== dsbE – Thiol:disulfide interchange protein DsbE, Pseudomonas aeruginosa ==

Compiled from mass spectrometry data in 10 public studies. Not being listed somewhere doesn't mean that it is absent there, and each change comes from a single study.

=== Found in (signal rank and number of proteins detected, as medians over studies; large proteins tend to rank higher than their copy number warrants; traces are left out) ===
cultured cells (Pseudomonas aeruginosa with Pseudomonas phage phiKZ): rank 1200 of 3300 (1 study)
cultured cells: rank 1200 of 3000 (9 studies, middle half 1200 to 1400)
intracellular in epithelial cells (Pseudomonas aeruginosa with Homo sapiens): rank 2400 of 4200 (1 study)

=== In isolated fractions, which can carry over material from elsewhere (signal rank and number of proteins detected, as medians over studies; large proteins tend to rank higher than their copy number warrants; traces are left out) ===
cultured cells, membranes: rank 470 of 3600 (1 study)

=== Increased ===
carbenicillin (4 h) vs untreated 4 h control — Pseudomonas aeruginosa clinical isolate LESB58 grown in cation-adjusted Mueller-Hinton broth — 2.4x (n=4)